# Homo sapiens A0A7I2V2H3, Proteasome subunit alpha type

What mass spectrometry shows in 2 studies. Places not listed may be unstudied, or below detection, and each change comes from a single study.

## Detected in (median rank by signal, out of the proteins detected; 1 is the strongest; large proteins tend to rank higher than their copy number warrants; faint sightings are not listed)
- 786-O cells	no. 390 of 1600 (1 study)
- Caki-1 cells	no. 520 of 2200 (1 study)
- ACH-3P cells	no. 1200 of 2600 (1 study)